# Proteome of 100-cell samples of human MCF-7 breast cancer cells (1 to 526 of 2106)

MCF-7 is a widely used estrogen receptor–positive breast adenocarcinoma cell line with a luminal epithelial character. Here, samples of about 100 cells were used to test a miniaturised workflow in which proteins are reduced, alkylated and digested inside a capillary micro-reactor. The same workflow was developed for measuring proteins and metabolites from single mouse oocytes. Proteins were measured by label-free LC-MS/MS.

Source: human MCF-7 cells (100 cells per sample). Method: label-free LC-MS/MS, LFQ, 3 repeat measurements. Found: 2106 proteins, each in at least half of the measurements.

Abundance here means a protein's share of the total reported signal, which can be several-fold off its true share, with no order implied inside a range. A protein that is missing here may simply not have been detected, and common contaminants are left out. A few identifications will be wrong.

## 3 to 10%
Gene	Protein
H4C1	Histone H4
KRT8	Keratin, type II cytoskeletal 8

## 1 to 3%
Gene	Name
ACTB/ACTG1	Actin, cytoplasmic 1
GAPDH	Glyceraldehyde-3-phosphate dehydrogenase
H2AC1/H2AX	Histone H2A type 1-A
H2BC13/H2BC14/H2BC15/…	Histone H2B type 1-L
HSP90AA1	Heat shock protein HSP 90-alpha
KRT18	Keratin, type I cytoskeletal 18
KRT19	Keratin, type I cytoskeletal 19
PKM	Pyruvate kinase PKM
YWHAE	14-3-3 protein epsilon

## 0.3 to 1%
Symbol	Description
ACTC1/ACTG2/ACTA1/…	Actin, alpha cardiac muscle 1
ACTN4	Alpha-actinin-4
ADSS2	Adenylosuccinate synthetase isozyme 2
ALDOA	Fructose-bisphosphate aldolase A
CCT3	T-complex protein 1 subunit gamma
CFL1	Cofilin-1
EEF1G	Elongation factor 1-gamma
ENO1	Alpha-enolase
FASN	Fatty acid synthase
G6PD	Glucose-6-phosphate 1-dehydrogenase
GSTM3	Glutathione S-transferase Mu 3
H3-7	Histone H3-7
HNRNPA1	Heterogeneous nuclear ribonucleoprotein A1
HNRNPA2B1	Heterogeneous nuclear ribonucleoproteins A2/B1
HNRNPK	Heterogeneous nuclear ribonucleoprotein K
HSP90AB1	Heat shock protein HSP 90-beta
HSPA8	Heat shock cognate 71 kDa protein
HSPB1	Heat shock protein beta-1
HSPD1	60 kDa heat shock protein, mitochondrial
MDH2	Malate dehydrogenase, mitochondrial
NME2	Nucleoside diphosphate kinase B
NPM1	Nucleophosmin
P4HB	Protein disulfide-isomerase
PLEC	Plectin
PRDX2	Peroxiredoxin-2
RPL4	Large ribosomal subunit protein uL4
SLC25A5	ADP/ATP translocase 2
SLC3A2	Amino acid transporter heavy chain SLC3A2
TPI1	Triosephosphate isomerase
TUBA1C/TUBA4A	Tubulin alpha-1C chain
TUBB	Tubulin beta chain
TUBB4B	Tubulin beta-4B chain
YWHAZ	14-3-3 protein zeta/delta

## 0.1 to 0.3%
Gene	Protein
AARS1	Alanine--tRNA ligase, cytoplasmic
ABCF2	ATP-binding cassette sub-family F member 2
ACTN1	Alpha-actinin-1
ACTR3	Actin-related protein 3
AHCY	Adenosylhomocysteinase
AHNAK	Neuroblast differentiation-associated protein AHNAK
ANP32A	Acidic leucine-rich nuclear phosphoprotein 32 family member A
ANP32B	Acidic leucine-rich nuclear phosphoprotein 32 family member B
ANXA6	Annexin A6
APRT	Adenine phosphoribosyltransferase
ARCN1	Coatomer subunit delta
ARHGAP1	Rho GTPase-activating protein 1
ATIC	Bifunctional purine biosynthesis protein ATIC
ATP5F1A	ATP synthase F(1) complex subunit alpha, mitochondrial
ATP5F1B	ATP synthase F(1) complex subunit beta, mitochondrial
ATP5MF	ATP synthase F(0) complex subunit f, mitochondrial
C1QBP	Complement component 1 Q subcomponent-binding protein, mitochondrial
CALR	Calreticulin
CAND1	Cullin-associated NEDD8-dissociated protein 1
CHD4	Chromodomain-helicase-DNA-binding protein 4
CLIC1	Chloride intracellular channel protein 1
CLTC	Clathrin heavy chain 1
CPNE3	Copine-3
CRABP2	Cellular retinoic acid-binding protein 2
DDX39B	Spliceosome RNA helicase DDX39B
DDX6	Probable ATP-dependent RNA helicase DDX6
DHX9	ATP-dependent RNA helicase A
EEF1A1P5/EEF1A1	Putative elongation factor 1-alpha-like 3
EEF1B2	Elongation factor 1-beta
EEF1D	Elongation factor 1-delta
EEF2	Elongation factor 2
EFTUD2	116 kDa U5 small nuclear ribonucleoprotein component
EIF4A1	Eukaryotic initiation factor 4A-I
EZR	Ezrin
FKBP4	Peptidyl-prolyl cis-trans isomerase FKBP4
GDI2	Rab GDP dissociation inhibitor beta
GOT2	Aspartate aminotransferase, mitochondrial
GPI	Glucose-6-phosphate isomerase
H1-2	Histone H1.2
H1-5	Histone H1.5
HDAC2	Histone deacetylase 2
HMGB1/HMGB1P1	High mobility group protein B1
HNRNPC	Heterogeneous nuclear ribonucleoproteins C1/C2
HNRNPH1	Heterogeneous nuclear ribonucleoprotein H
HNRNPL	Heterogeneous nuclear ribonucleoprotein L
HNRNPM	Heterogeneous nuclear ribonucleoprotein M
HNRNPR	Heterogeneous nuclear ribonucleoprotein R
HNRNPU	Heterogeneous nuclear ribonucleoprotein U
HSP90B1	Endoplasmin
HSPA1B/HSPA1A	Heat shock 70 kDa protein 1B
HSPH1	Heat shock protein 105 kDa
IDH2	Isocitrate dehydrogenase [NADP], mitochondrial
KPNA2	Importin subunit alpha-1
KPNB1	Importin subunit beta-1
LDHA	L-lactate dehydrogenase A chain
LRRC59	Leucine-rich repeat-containing protein 59
LTA4H	Leukotriene A-4 hydrolase
MCM3	DNA replication licensing factor MCM3
MCM5	DNA replication licensing factor MCM5
MYH9	Myosin-9
NAMPT	Nicotinamide phosphoribosyltransferase
NAP1L1	Nucleosome assembly protein 1-like 1
NARS1	Asparagine--tRNA ligase, cytoplasmic
NCL	Nucleolin
NPEPPS	Puromycin-sensitive aminopeptidase
NQO1	NAD(P)H dehydrogenase [quinone] 1
NUP205	Nuclear pore complex protein Nup205
PA2G4	Proliferation-associated protein 2G4
PAICS	Bifunctional phosphoribosylaminoimidazole carboxylase/phosphoribosylaminoimidazole succinocarboxamide synthetase
PCBP1	Poly(rC)-binding protein 1
PCBP2	Poly(rC)-binding protein 2
PDIA4	Protein disulfide-isomerase A4
PEBP1	Phosphatidylethanolamine-binding protein 1
PFKP	ATP-dependent 6-phosphofructokinase, platelet type
PGK1	Phosphoglycerate kinase 1
PHB2	Prohibitin-2
PPIB	Peptidyl-prolyl cis-trans isomerase B
PPP2R1A	Serine/threonine-protein phosphatase 2A 65 kDa regulatory subunit A alpha isoform
PRDX1	Peroxiredoxin-1
PRDX6	Peroxiredoxin-6
PRMT1	Protein arginine N-methyltransferase 1
PRPF8	Pre-mRNA-processing-splicing factor 8
PTBP1	Polypyrimidine tract-binding protein 1
RAB7A	Ras-related protein Rab-7a
RACK1	Small ribosomal subunit protein RACK1
RAN	GTP-binding nuclear protein Ran
RPL10A	Large ribosomal subunit protein uL1
RPL12	Large ribosomal subunit protein uL11
RPL13	Large ribosomal subunit protein eL13
RPL17	Large ribosomal subunit protein uL22
RPL18	Large ribosomal subunit protein eL18
RPL18A	Large ribosomal subunit protein eL20
RPL19	Large ribosomal subunit protein eL19
RPL24	Large ribosomal subunit protein eL24
RPL27	Large ribosomal subunit protein eL27
RPL3	Large ribosomal subunit protein uL3
RPL31	Large ribosomal subunit protein eL31
RPL35A	Large ribosomal subunit protein eL33
RPL5	Large ribosomal subunit protein uL18
RPL6	Large ribosomal subunit protein eL6
RPL7	Large ribosomal subunit protein uL30
RPLP0	Large ribosomal subunit protein uL10
RPS13	Small ribosomal subunit protein uS15
RPS16	Small ribosomal subunit protein uS9
RPS17	Small ribosomal subunit protein eS17
RPS2	Small ribosomal subunit protein uS5
RPS23	Small ribosomal subunit protein uS12
RPS4X/RPS4Y2/RPS4Y1	Small ribosomal subunit protein eS4, X isoform
RPS8	Small ribosomal subunit protein eS8
RPS9	Small ribosomal subunit protein uS4
RUVBL1	RuvB-like 1
S100A11	Protein S100-A11
SET/SETSIP	Protein SET
SF3B1	Splicing factor 3B subunit 1
SFN	14-3-3 protein sigma
SFPQ	Splicing factor, proline- and glutamine-rich
SLC7A5	Large neutral amino acids transporter small subunit 1
SNRPE	Small nuclear ribonucleoprotein E
SSRP1	FACT complex subunit SSRP1
SYNCRIP	Heterogeneous nuclear ribonucleoprotein Q
TKT	Transketolase
TPM3	Tropomyosin alpha-3 chain
TRIM28	Transcription intermediary factor 1-beta
TUFM	Elongation factor Tu, mitochondrial
TXN	Thioredoxin
UBA1	Ubiquitin-like modifier-activating enzyme 1
UBC	Polyubiquitin-C
USP8	Ubiquitin carboxyl-terminal hydrolase 8
VCP	Transitional endoplasmic reticulum ATPase
XRCC5	X-ray repair cross-complementing protein 5
XRCC6	X-ray repair cross-complementing protein 6

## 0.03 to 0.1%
Gene	Name
ACLY	ATP-citrate synthase
ACTR2	Actin-related protein 2
AHSA1	Activator of 90 kDa heat shock protein ATPase homolog 1
AIFM1	Apoptosis-inducing factor 1, mitochondrial
AIMP2	Aminoacyl tRNA synthase complex-interacting multifunctional protein 2
AIP	AH receptor-interacting protein
ALDOC	Fructose-bisphosphate aldolase C
ANXA2/ANXA2P2	Annexin A2
ANXA5	Annexin A5
AP1B1	AP-1 complex subunit beta-1
AP1G1	AP-1 complex subunit gamma-1
AP2A1	AP-2 complex subunit alpha-1
APEX1	DNA repair nuclease/redox regulator APEX1
ARF5	ADP-ribosylation factor 5
ARHGDIA	Rho GDP-dissociation inhibitor 1
ARMT1	Damage-control phosphatase ARMT1
ARPC2	Actin-related protein 2/3 complex subunit 2
ARPC4	Actin-related protein 2/3 complex subunit 4
ATP1A1	Sodium/potassium-transporting ATPase subunit alpha-1
BLVRB	Flavin reductase (NADPH)
CAD	Multifunctional protein CAD
CALM3/CALM2/CALM1	Calmodulin-3
CALU	Calumenin
CANX	Calnexin
CAPN1	Calpain-1 catalytic subunit
CAPZA2	F-actin-capping protein subunit alpha-2
CBR1	Carbonyl reductase [NADPH] 1
CBX3	Chromobox protein homolog 3
CCT2	T-complex protein 1 subunit beta
CCT4	T-complex protein 1 subunit delta
CCT5	T-complex protein 1 subunit epsilon
CCT6A	T-complex protein 1 subunit zeta
CCT7	T-complex protein 1 subunit eta
CCT8	T-complex protein 1 subunit theta
CDK1	Cyclin-dependent kinase 1
CDK2	Cyclin-dependent kinase 2
CKMT1A	Creatine kinase U-type, mitochondrial
CNDP2	Cytosolic non-specific dipeptidase
COMT	Catechol O-methyltransferase
COPA	Coatomer subunit alpha
COPB1	Coatomer subunit beta
COPB2	Coatomer subunit beta'
COPE	Coatomer subunit epsilon
CORO1B	Coronin-1B
CORO1C	Coronin-1C
CS	Citrate synthase, mitochondrial
CSDE1	Cold shock domain-containing protein E1
CSE1L	Exportin-2
CSNK2A1/CSNK2A3	Casein kinase II subunit alpha
CTNNA1	Catenin alpha-1
CTNND1	Catenin delta-1
CTSD	Cathepsin D
CUL1	Cullin-1
DARS1	Aspartate--tRNA ligase, cytoplasmic
DDB1	DNA damage-binding protein 1
DDT/DDTL	D-dopachrome decarboxylase
DDX1	ATP-dependent RNA helicase DDX1
DDX17	Probable ATP-dependent RNA helicase DDX17
DDX21	Nucleolar RNA helicase 2
DDX3X	ATP-dependent RNA helicase DDX3X
DDX46	Probable ATP-dependent RNA helicase DDX46
DDX5	Probable ATP-dependent RNA helicase DDX5
DEK	Protein DEK
DIAPH1	Protein diaphanous homolog 1
DLD	Dihydrolipoyl dehydrogenase, mitochondrial
DNM2	Dynamin-2
DSTN	Destrin
DYNC1H1	Cytoplasmic dynein 1 heavy chain 1
ECH1	Delta(3,5)-Delta(2,4)-dienoyl-CoA isomerase, mitochondrial
ECHS1	Enoyl-CoA hydratase, mitochondrial
ECI1	Enoyl-CoA delta isomerase 1, mitochondrial
EIF2S1	Eukaryotic translation initiation factor 2 subunit 1
EIF2S3/EIF2S3B	Eukaryotic translation initiation factor 2 subunit 3
EIF3A	Eukaryotic translation initiation factor 3 subunit A
EIF3B	Eukaryotic translation initiation factor 3 subunit B
EIF3C/EIF3CL	Eukaryotic translation initiation factor 3 subunit C
EIF3E	Eukaryotic translation initiation factor 3 subunit E
EIF3H	Eukaryotic translation initiation factor 3 subunit H
EIF3L	Eukaryotic translation initiation factor 3 subunit L
EIF4A3	Eukaryotic initiation factor 4A-III
EIF4G1	Eukaryotic translation initiation factor 4 gamma 1
EIF4H	Eukaryotic translation initiation factor 4H
EIF5	Eukaryotic translation initiation factor 5
EIF5A/EIF5A2/EIF5AL1	Eukaryotic translation initiation factor 5A-1
EIF5B	Eukaryotic translation initiation factor 5B
ELAVL1	ELAV-like protein 1
ELOC	Elongin-C
EMC8	ER membrane protein complex subunit 8
EPPK1	Epiplakin
EPRS1	Bifunctional glutamate/proline--tRNA ligase
ERI1	3'-5' exoribonuclease 1
ETF1	Eukaryotic peptide chain release factor subunit 1
FARSB	Phenylalanine--tRNA ligase beta subunit
FBP1	Fructose-1,6-bisphosphatase 1
FEN1	Flap endonuclease 1
FH	Fumarate hydratase, mitochondrial
FLNA	Filamin-A
FLNB	Filamin-B
GANAB	Neutral alpha-glucosidase AB
GARS1	Glycine--tRNA ligase
GART	Trifunctional purine biosynthetic protein adenosine-3
GCN1	Stalled ribosome sensor GCN1
GET3	ATPase GET3
GFPT1	Glutamine--fructose-6-phosphate aminotransferase [isomerizing] 1
GLO1	Lactoylglutathione lyase
GMPS	GMP synthase [glutamine-hydrolyzing]
GNAS	Guanine nucleotide-binding protein G(s) subunit alpha isoforms XLas
GNB2/GNB4	Guanine nucleotide-binding protein G(I)/G(S)/G(T) subunit beta-2
GOPC	Golgi-associated PDZ and coiled-coil motif-containing protein
GOT1	Aspartate aminotransferase, cytoplasmic
GSPT1	Eukaryotic peptide chain release factor GTP-binding subunit ERF3A
GSTO1	Glutathione S-transferase omega-1
GTF2I	General transcription factor II-I
H2AZ2/H2AZ1	Histone H2A.V
HADHA	Trifunctional enzyme subunit alpha, mitochondrial
HARS1	Histidine--tRNA ligase, cytoplasmic
HDLBP	Vigilin
HK1	Hexokinase-1
HNRNPA0	Heterogeneous nuclear ribonucleoprotein A0
HNRNPA3	Heterogeneous nuclear ribonucleoprotein A3
HNRNPAB	Heterogeneous nuclear ribonucleoprotein A/B
HNRNPD	Heterogeneous nuclear ribonucleoprotein D0
HNRNPF	Heterogeneous nuclear ribonucleoprotein F
HNRNPH3	Heterogeneous nuclear ribonucleoprotein H3
HPRT1	Hypoxanthine-guanine phosphoribosyltransferase
HSD17B4	Peroxisomal multifunctional enzyme type 2
HSPA4	Heat shock 70 kDa protein 4
HSPA5	Endoplasmic reticulum chaperone BiP
HSPA9	Stress-70 protein, mitochondrial
HSPBP1	Hsp70-binding protein 1
IARS1	Isoleucine--tRNA ligase, cytoplasmic
ILF3	Interleukin enhancer-binding factor 3
IMPDH1	Inosine-5'-monophosphate dehydrogenase 1
IMPDH2	Inosine-5'-monophosphate dehydrogenase 2
IPO5	Importin-5
IPO7	Importin-7
IQGAP1	Ras GTPase-activating-like protein IQGAP1
ISOC1	Isochorismatase domain-containing protein 1
KARS1	Lysine--tRNA ligase
LARS1	Leucine--tRNA ligase, cytoplasmic
LCP1	Plastin-2
LMNA	Prelamin-A/C
LMNB1	Lamin-B1
LRPPRC	Leucine-rich PPR motif-containing protein, mitochondrial
LSM2	U6 snRNA-associated Sm-like protein LSm2
LSM3	U6 snRNA-associated Sm-like protein LSm3
MACROH2A1	Core histone macro-H2A.1
MAPK1	Mitogen-activated protein kinase 1
MCM2	DNA replication licensing factor MCM2
MCM4	DNA replication licensing factor MCM4
MCM6	DNA replication licensing factor MCM6
MCM7	DNA replication licensing factor MCM7
MDH1	Malate dehydrogenase, cytoplasmic
MSH6	DNA mismatch repair protein Msh6
MTHFD1	C-1-tetrahydrofolate synthase, cytoplasmic
MYL6	Myosin light polypeptide 6
NANS	N-acetylneuraminate-9-phosphate synthase
NCAPD2	Condensin complex subunit 1
NCAPG	Condensin complex subunit 3
NCBP1	Nuclear cap-binding protein subunit 1
NDC80	Kinetochore protein NDC80 homolog
NDUFB10	NADH dehydrogenase [ubiquinone] 1 beta subcomplex subunit 10
NOLC1	Nucleolar and coiled-body phosphoprotein 1
NONO	Non-POU domain-containing octamer-binding protein
NRAS/HRAS	GTPase NRas
NSUN2	RNA cytosine C(5)-methyltransferase NSUN2
NUDT5	ADP-sugar pyrophosphatase
OLA1	Obg-like ATPase 1
PABPC1	Polyadenylate-binding protein 1
PAFAH1B2	Platelet-activating factor acetylhydrolase IB subunit alpha2
PARP1	Poly [ADP-ribose] polymerase 1
PCNA	Proliferating cell nuclear antigen
PCYT1A	Choline-phosphate cytidylyltransferase A
PDCD4	Programmed cell death protein 4
PDCD6	Programmed cell death protein 6
PDCD6IP	Programmed cell death 6-interacting protein
PDIA3	Protein disulfide-isomerase A3
PDIA6	Protein disulfide-isomerase A6
PFKL	ATP-dependent 6-phosphofructokinase, liver type
PFKM	ATP-dependent 6-phosphofructokinase, muscle type
PFN1	Profilin-1
PGAM1/PGAM2	Phosphoglycerate mutase 1
PGD	6-phosphogluconate dehydrogenase, decarboxylating
PHB1	Prohibitin 1
PHGDH	D-3-phosphoglycerate dehydrogenase
PNP	Purine nucleoside phosphorylase
PPIA	Peptidyl-prolyl cis-trans isomerase A
PPM1G	Protein phosphatase 1G
PPP1CA	Serine/threonine-protein phosphatase PP1-alpha catalytic subunit
PPP2CB/PPP2CA	Serine/threonine-protein phosphatase 2A catalytic subunit beta isoform
PRDX3	Thioredoxin-dependent peroxide reductase, mitochondrial
PRKAA1	5'-AMP-activated protein kinase catalytic subunit alpha-1
PRKACA/PRKACB	cAMP-dependent protein kinase catalytic subunit alpha
PRKCI	Protein kinase C iota type
PRKCSH	Glucosidase 2 subunit beta
PRKDC	DNA-dependent protein kinase catalytic subunit
PRXL2A	Peroxiredoxin-like 2A
PSMA1	Proteasome subunit alpha type-1
PSMA2	Proteasome subunit alpha type-2
PSMA4	Proteasome subunit alpha type-4
PSMA5	Proteasome subunit alpha type-5
PSMB2	Proteasome subunit beta type-2
PSMB3	Proteasome subunit beta type-3
PSMB5	Proteasome subunit beta type-5
PSMC1	26S proteasome regulatory subunit 4
PSMC2	26S proteasome regulatory subunit 7
PSMC3	26S proteasome regulatory subunit 6A
PSMC6	26S proteasome regulatory subunit 10B
PSMD11	26S proteasome non-ATPase regulatory subunit 11
PSMD13	26S proteasome non-ATPase regulatory subunit 13
PSMD2	26S proteasome non-ATPase regulatory subunit 2
PSMD3	26S proteasome non-ATPase regulatory subunit 3
PSMD5	26S proteasome non-ATPase regulatory subunit 5
PSMD7	26S proteasome non-ATPase regulatory subunit 7
PSME1	Proteasome activator complex subunit 1
PSPC1	Paraspeckle component 1
PTPA	Serine/threonine-protein phosphatase 2A activator
PTPN11	Tyrosine-protein phosphatase non-receptor type 11
PUF60	Poly(U)-binding-splicing factor PUF60
PYCR1	Pyrroline-5-carboxylate reductase 1, mitochondrial
RAB1B/RAB1C	Ras-related protein Rab-1B
RAB5C	Ras-related protein Rab-5C
RAB6A	Ras-related protein Rab-6A
RARS1	Arginine--tRNA ligase, cytoplasmic
RBBP7	Histone-binding protein RBBP7
RBM39	RNA-binding protein 39
RBM8A	RNA-binding protein 8A
RBMX/RBMXL1	RNA-binding motif protein, X chromosome
RCC2	Protein RCC2
RECQL	ATP-dependent DNA helicase Q1
RNH1	Ribonuclease inhibitor
RNPEP	Aminopeptidase B
RPL10	Large ribosomal subunit protein uL16
RPL11	Large ribosomal subunit protein uL5
RPL13A/RPL13AP3	Large ribosomal subunit protein uL13
RPL14	Large ribosomal subunit protein eL14
RPL15	Large ribosomal subunit protein eL15
RPL22	Large ribosomal subunit protein eL22
RPL23	Large ribosomal subunit protein uL14
RPL23A	Large ribosomal subunit protein uL23
RPL26	Large ribosomal subunit protein uL24
RPL27A	Large ribosomal subunit protein uL15
RPL28	Large ribosomal subunit protein eL28
RPL30	Large ribosomal subunit protein eL30
RPL32	Large ribosomal subunit protein eL32
RPL34	Large ribosomal subunit protein eL34
RPL36	Large ribosomal subunit protein eL36
RPL7A	Large ribosomal subunit protein eL8
RPL8	Large ribosomal subunit protein uL2
RPL9	Large ribosomal subunit protein uL6
RPLP2	Large ribosomal subunit protein P2
RPN1	Dolichyl-diphosphooligosaccharide--protein glycosyltransferase subunit 1
RPS10/RPS10P5	Small ribosomal subunit protein eS10
RPS11	Small ribosomal subunit protein uS17
RPS14	Small ribosomal subunit protein uS11
RPS15A	Small ribosomal subunit protein uS8
RPS18	Small ribosomal subunit protein uS13
RPS19	Small ribosomal subunit protein eS19
RPS20	Small ribosomal subunit protein uS10
RPS25	Small ribosomal subunit protein eS25
RPS26/RPS26P11	Small ribosomal subunit protein eS26
RPS27	Small ribosomal subunit protein eS27
RPS3	Small ribosomal subunit protein uS3
RPS3A	Small ribosomal subunit protein eS1
RPS6	Small ribosomal subunit protein eS6
RPS7	Small ribosomal subunit protein eS7
RPSA	Small ribosomal subunit protein uS2
RRM1	Ribonucleoside-diphosphate reductase large subunit
RTCB	RNA-splicing ligase RtcB homolog
RUVBL2	RuvB-like 2
SARS1	Serine--tRNA ligase, cytoplasmic
SCRIB	Protein scribble homolog
SEC13	Protein SEC13 homolog
SEC22B	Vesicle-trafficking protein SEC22b
SELENBP1	Methanethiol oxidase
SEPTIN11	Septin-11
SEPTIN2	Septin-2
SEPTIN7	Septin-7
SERPINH1	Serpin H1
SF3A3	Splicing factor 3A subunit 3
SF3B2	Splicing factor 3B subunit 2
SF3B3	Splicing factor 3B subunit 3
SH3GLB2	Endophilin-B2
SHMT2	Serine hydroxymethyltransferase, mitochondrial
SLC1A5	Neutral amino acid transporter B(0)
SLC25A3	Solute carrier family 25 member 3
SMC1A	Structural maintenance of chromosomes protein 1A
SMC3	Structural maintenance of chromosomes protein 3
SMC4	Structural maintenance of chromosomes protein 4
SND1	Staphylococcal nuclease domain-containing protein 1
SNRNP200	U5 small nuclear ribonucleoprotein 200 kDa helicase
SNRNP70	U1 small nuclear ribonucleoprotein 70 kDa
SNRPA1	U2 small nuclear ribonucleoprotein A'
SNRPB/SNRPN	Small nuclear ribonucleoprotein-associated proteins B and B'
SNRPD2	Small nuclear ribonucleoprotein Sm D2
SNRPD3	Small nuclear ribonucleoprotein Sm D3
SPTAN1	Spectrin alpha chain, non-erythrocytic 1
SPTBN1	Spectrin beta chain, non-erythrocytic 1
SRSF1	Serine/arginine-rich splicing factor 1
SRSF3	Serine/arginine-rich splicing factor 3
SRSF6	Serine/arginine-rich splicing factor 6
SSB	Lupus La protein
SSBP1	Single-stranded DNA-binding protein, mitochondrial
ST13/ST13P5/ST13P4	Hsc70-interacting protein
STARD10	START domain-containing protein 10
STAT1	Signal transducer and activator of transcription 1-alpha/beta
STIP1	Stress-induced-phosphoprotein 1
SUPT16H	FACT complex subunit SPT16
TAGLN2	Transgelin-2
TALDO1	Transaldolase
TARS1	Threonine--tRNA ligase 1, cytoplasmic
TCP1	T-complex protein 1 subunit alpha
TFRC	Transferrin receptor protein 1
TLN1	Talin-1
TMED10	Transmembrane emp24 domain-containing protein 10
TMED2	Transmembrane emp24 domain-containing protein 2
TMPO	Lamina-associated polypeptide 2, isoform alpha
TOP1	DNA topoisomerase 1
TOP2B	DNA topoisomerase 2-beta
TPM4	Tropomyosin alpha-4 chain
TPT1	Translationally-controlled tumor protein
TRA2B	Transformer-2 protein homolog beta
TRAP1	Heat shock protein 75 kDa, mitochondrial
TRIM25	E3 ubiquitin/ISG15 ligase TRIM25
TRIM33	E3 ubiquitin-protein ligase TRIM33
TSN	Translin
TTLL12	Tubulin--tyrosine ligase-like protein 12
TUBB2B/TUBB2A	Tubulin beta-2B chain
TXNDC5	Thioredoxin domain-containing protein 5
TXNRD1	Thioredoxin reductase 1, cytoplasmic
U2AF2	Splicing factor U2AF 65 kDa subunit
UBA6	Ubiquitin-like modifier-activating enzyme 6
UGDH	UDP-glucose 6-dehydrogenase
UGGT1	UDP-glucose:glycoprotein glucosyltransferase 1
UQCRC1	Cytochrome b-c1 complex subunit 1, mitochondrial
UQCRC2	Cytochrome b-c1 complex subunit 2, mitochondrial
USP10	Ubiquitin carboxyl-terminal hydrolase 10
USP14	Ubiquitin carboxyl-terminal hydrolase 14
VAPB	Vesicle-associated membrane protein-associated protein B/C
VARS1	Valine--tRNA ligase
VDAC1	Non-selective voltage-gated ion channel VDAC1
VDAC2	Non-selective voltage-gated ion channel VDAC2
VPS35	Vacuolar protein sorting-associated protein 35
WDHD1	WD repeat and HMG-box DNA-binding protein 1
WDR1	WD repeat-containing protein 1
YARS1	Tyrosine--tRNA ligase, cytoplasmic
YBX1	Y-box-binding protein 1
YWHAB	14-3-3 protein beta/alpha
YWHAG	14-3-3 protein gamma
YWHAH	14-3-3 protein eta
YWHAQ	14-3-3 protein theta

The simple-epithelium keratins 8, 18 and 19 are among the most abundant proteins, as expected for a luminal breast carcinoma line. Histones, cytoskeletal actin and tubulin, chaperones such as HSP90 and HSC70, and glycolytic enzymes including pyruvate kinase, GAPDH, aldolase, enolase and triosephosphate isomerase make up much of the rest of the top. Values are each protein's share of total measured intensity, not absolute amounts, and the three replicates are technical repeats from one cell line.